**Transcription regulator, CRP family (BT_4300), Bacteroides thetaiotaomicron**

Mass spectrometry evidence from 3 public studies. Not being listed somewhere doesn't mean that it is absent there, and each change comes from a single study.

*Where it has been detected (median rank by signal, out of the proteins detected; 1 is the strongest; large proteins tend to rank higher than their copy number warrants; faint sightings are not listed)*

• cultured cells (Bacteroides thetaiotaomicron with Agathobacter rectalis)	rank 920 of 2000 (1 study)
• cultured cells	rank 1100 of 2000 (3 studies, 990 to 1200)

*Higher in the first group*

• Bacteroides thetaiotaomicron VPI-5482 cultures in minimal medium; egg-white protein vs glucose as sole carbon source: 2x (n=3)